# RILPL2, RILP-like protein 2, Homo sapiens [Q969X0]

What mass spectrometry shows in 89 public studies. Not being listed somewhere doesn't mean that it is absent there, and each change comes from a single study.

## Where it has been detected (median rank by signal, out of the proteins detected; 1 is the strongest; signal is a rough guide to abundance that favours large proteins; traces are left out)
  HMy2.C1R cells | #730 of 7700 (1 study)
  SK-N-BE(2) cells | #2100 of 7600 (1 study)
  JeKo-1 cells | #1800 of 5500 (1 study)
  NB4 cells | #1900 of 4900 (2 studies, 1800 to 2000)
  OCI-AML2 cells | #2000 of 5200 (2 studies, 1600 to 2300)
  platelets | #1800 of 3500 (4 studies, 710 to 2100)
  head and neck squamous cell carcinoma tumor | #2900 of 9200 (1 study)
  MV4-11 cells | #2500 of 6700 (5 studies, 1100 to 5300)
  T cells | #2100 of 4400 (1 study)
  blood platelets | #1900 of 3700 (2 studies, 1500 to 2400)
  AML cells | #2700 of 6600 (1 study)
  HEL cells | #2600 of 5500 (1 study)
  ML-2 cells | #2800 of 5800 (1 study)
  leukemic stem/progenitor cells | #3200 of 7800 (1 study)
  SIG-M5 cells | #2900 of 5800 (1 study)
  MIA PaCa-2 cells | #3500 of 8600 (1 study)
  iPSC-derived macrophages | #3700 of 9100 (1 study)
  THP-1 cells | #3000 of 6000 (9 studies, middle half 2500 to 3500)
  PLB-985 cells | #3000 of 5900 (1 study)
  monocytes | #2500 of 3900 (1 study)
  neutrophils | #2400 of 3800 (2 studies, 1500 to 3400)
  HL-60 cells | #2900 of 5500 (2 studies, 2700 to 3200)
  Kasumi-1 cells | #2900 of 5200 (2 studies, 2500 to 3300)
  T2 cells | #2800 of 4700 (1 study)
  U1 cells (Homo sapiens with Human immunodeficiency virus 1) | #3300 of 6400 (1 study)
  mobilized peripheral blood CD34+ cells | #3800 of 8300 (1 study)
  macrophages | #2600 of 3900 (1 study)
  MM1 cells | #3300 of 5900 (1 study)
  OCI-AML3 cells | #3400 of 6000 (1 study)
  Mono-Mac-6 cells | #3400 of 6000 (1 study)
  U937 cells | #3200 of 5400 (6 studies, 1200 to 3800)
  PL-21 cells | #3400 of 5700 (1 study)
  monocyte-derived macrophages | #3400 of 5800 (5 studies, 2600 to 4100)
  OCI-AML5 cells | #3500 of 5900 (1 study)
  iPSC-derived microglia | #3800 of 6700 (2 studies, 2900 to 4700)
  UT-7 cells | #3600 of 5900 (1 study)
  blood neutrophils | #3300 of 5000 (1 study)
  RC-K8 cells | #4200 of 7800 (1 study)
  MOLM-13 cells | #4200 of 7600 (2 studies, 3100 to 5400)
  peripheral blood AML blasts | #3700 of 5500 (1 study)
  KG-1 cells | #3900 of 6000 (1 study)
  MEG-01 cells | #4400 of 7400 (1 study)
  MM6 cells | #3900 of 5900 (1 study)
  Ishikawa cells | #4200 of 6800 (1 study)
  EBC-1 cells | #4300 of 7100 (1 study)
  ME-1 cells | #4000 of 5800 (1 study)
  EOL-1 cells | #4000 of 5900 (1 study)
  peripheral blood leukemia cells | #4000 of 5800 (1 study)
  HEL92.1.7 cells | #4100 of 5800 (1 study)
  lymphoma cell lines | #5100 of 9100 (1 study)
  K029A cells | #4400 of 6600 (1 study)
  urothelial cells | #4800 of 7500 (1 study)
  urothelial cells (Homo sapiens with BK polyomavirus) | #4900 of 7500 (1 study)
  microglia | #4900 of 7200 (1 study)
  MDA-MB-231 cells | #5200 of 8000 (2 studies, 4300 to 6200)
  lung | #5800 of 9800 (2 studies, 5600 to 6100)
  A431 cells | #5200 of 7900 (1 study)
  SW480 cells | #6000 of 8800 (2 studies, 5700 to 6300)
  Huh7 cells | #7400 of 11000 (1 study)

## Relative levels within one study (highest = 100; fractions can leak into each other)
  haematopoietic and lymphoid cancer cell lines 100, soft tissue cancer cell lines 42, biliary tract cancer cell lines 40, endometrium cancer cell lines 38, down to thyroid cancer cells 16
  SUM149PT cells 100, MDA-MB-157 cells 79, T47D cells 78, HCC38 cells 77, down to BT-20 cells 40
  MDA-MB-231 cells 100, MDA-MB-453 cells 38, MDA-MB-468 cells 35, SUM185PE cells 30, down to BT-549 cells 18
  NB4 cells 100, OCI-AML2 cells 79, ML-2 cells 58, SIG-M5 cells 53, down to SET-2 cells 11
  CCRF-SB cells 100, COG-LL-356h cells 86, TMD5 cells 78, SEM cells 72, down to 697 cells 20
  NOMO-1 cells 100, MOLM-16 cells 50, K562 cells 8

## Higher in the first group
  gemcitabine (20 nM, 24 h) vs untreated, in human A375 melanoma cells: 1.5x (n=3)
  EBV infection (4 days) vs uninfected, in primary B cells isolated from human peripheral blood and cultured: 1.8x (n=3)
  EBV infection (7 days) vs uninfected, in primary B cells isolated from human peripheral blood and cultured: 1.8x (n=3)
  EBV infection (14 days) vs uninfected, in primary B cells isolated from human peripheral blood and cultured: 1.7x (n=3)
  EBV infection (28 days) vs uninfected, in primary B cells isolated from human peripheral blood and cultured: 1.9x (n=3)
  MLN4924 vs DMSO in cysteine-free medium, in human HEK293T cells: quantified only in MLN cys-free (n=4)
  chronic BRAF-inhibitor resistant vs parental, both DMSO-treated, in human K029A melanoma cells: 2.6x (n=3)
  pitavastatin plus GGPP vs pitavastatin alone, in BRAF-inhibitor resistant cells, in human K029A melanoma cells: 1.5x (n=3)
  long-term estrogen-deprived (LTED) cells in their own estrogen-free medium vs parental cells in normal medium, in human MCF7 breast cancer cells: quantified only in LTED (n=3)
  tamoxifen-resistant (TAMR) cells with 4-hydroxytamoxifen vs parental cells in normal medium, in human MCF7 breast cancer cells: quantified only in TAMR (n=3)
  CAF-induced MDSC vs immature dendritic cells, in monocyte-derived myeloid cells from healthy human blood donors: quantified only in CAF-induced MDSC (n=3)
  RMC-7977 (168 h) vs DMSO, in human PANC-1 pancreatic cancer cells: 2.4x (n=3)
  10 µM TBBPA vs DMSO (4 days), in in vitro differentiated human SGBS adipocytes: 2x (n=4)
  10 µM TCBPA vs DMSO (4 days), in in vitro differentiated human SGBS adipocytes: 2.1x (n=4)
  10 µM TBBPA vs DMSO (8 days), in in vitro differentiated human SGBS adipocytes: 2.1x (n=4)
  10 µM TCBPA vs DMSO (8 days), in in vitro differentiated human SGBS adipocytes: 3x (n=4)
  chronic vs acute stimulation at day 6, in in vitro stimulated primary human T cells: 4.8x (n=3)
  chronic vs acute stimulation at day 8, in in vitro stimulated primary human T cells: 7.8x (n=3)

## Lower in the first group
  CR-1-31-B (10 nM, 36 h) vs DMSO, in human A375 melanoma cells: quantified only in A375 DMSO (n=4)
  adrenocortical tumour vs normal adrenal tissue, in adrenal gland tissue from children: 5.4x (n=32)
  14 days on 2D polystyrene vs day 0, in CD34-positive hematopoietic stem cells from mobilized peripheral blood of healthy donors, expanded in vitro: 2x (n=4)
  Torin2 (24 h) vs DMSO, in human HMC3 microglial cells: 2.4x (n=3)
  iPSC 201B7 vs parental dermal fibroblasts, in human induced pluripotent stem cells 201B7 vs human dermal fibroblasts HDF1388 in culture: quantified only in Fibroblasts (n=3)
  pitavastatin (24 h) vs DMSO, in BRAF-inhibitor resistant cells, in human K029A melanoma cells: 1.5x (n=3)
  CDS2 knockout vs control sgRNA, in human K562 leukemia cells: 3.3x (n=4)
  WEHI-092 (10 µM, 24 h) vs DMSO, in human MDA-MB-231 breast cancer cells: 1.8x (n=5)
  FT709 (10 µM, 24 h) vs DMSO, in human MDA-MB-231 breast cancer cells: 1.8x (n=4)
  WEHI-092 (24 h) vs DMSO, in human MDA-MB-231 breast cancer cells: 1.8x (n=5)
  wild-type FLI1 overexpression vs empty vector, in human MEG-01 megakaryoblastic cells: 1.5x (n=4)
  CDS2 knockout vs control sgRNA, in human NCI-H2030 lung cancer cells: 1.6x (n=4)
  EZH2 inhibitor vs DMSO, in human OCI-Ly18 diffuse large B cell lymphoma cells: 1.7x (n=4)
  DOT1L inhibitor plus EZH2 inhibitor vs DMSO, in human OCI-Ly8 diffuse large B cell lymphoma cells: 1.5x (n=4)
  sotorasib (5 days) vs DMSO, in human pancreatic ductal adenocarcinoma cells: 1.5x (n=3)
  Semliki Forest virus infection vs mock, in human THP-1 cells: 1.6x (n=4)
  40 nM bis-HTE-dd-cGAMP for 18 h vs untreated, in human THP-1 monocytic cells: 1.6x (n=4)
  MVA infection (12 h) vs mock-infected (12 h), in PMA-differentiated human THP-1 macrophages: 1.6x (n=2)
  MVA infection with cytosine arabinoside (12 h) vs mock-infected (12 h), in PMA-differentiated human THP-1 macrophages: 1.5x (n=2)
  PMA-differentiated M0 macrophages vs undifferentiated THP-1 monocytes, in PMA-differentiated human THP-1 macrophages vs human THP-1 cells: 2.9x (n=3)

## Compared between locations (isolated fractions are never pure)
  nucleus vs cytosol, resting cells, in Homo sapiens CD4+ T cells: 3x lower (n=3)
  membrane/organelle fraction vs cytosol, resting cells, in Homo sapiens CD4+ T cells: 1.9x lower (n=3)

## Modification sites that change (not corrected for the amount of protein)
  S107 phosphorylation (Q969X0): CRP-XL (10 µg/ml, 5 min) vs resting, in washed blood platelets from healthy adult volunteers: 1.3x lower (n=5)
  S107 phosphorylation (Q969X0): DYRK1A(WT)-SFB overexpression vs parental, in human RPE-1 retinal pigment epithelial cells: 1.7x higher (n=4)
  S107 phosphorylation (Q969X0): kinase-dead DYRK1A(K188R)-SFB vs wild-type DYRK1A-SFB overexpression, in human RPE-1 retinal pigment epithelial cells: 2x lower (n=4)